Acinetobacter baumannii hutH Histidine ammonia-lyase [D0CFE1]

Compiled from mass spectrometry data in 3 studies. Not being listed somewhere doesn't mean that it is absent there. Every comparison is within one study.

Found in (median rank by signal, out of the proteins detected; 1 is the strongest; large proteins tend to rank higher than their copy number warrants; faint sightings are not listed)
- cultured cells: rank 640 of 1800 (3 studies, 250 to 920)

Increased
- Acinetobacter baumannii ATCC 19606 cells | xanthocillin X vs DMSO | 1.6x (n=4)
- cultured Acinetobacter baumannii multi-drug resistant environmental strain AB472 cells grown in LB broth | lyophilized vs flash-frozen cell pellets before bead-beating | 2.4x (n=5)

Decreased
- whole-cell lysates of Acinetobacter baumannii AB5075 grown in LB | surA skp degP triple knockout vs wild type | 1.8x (n=3)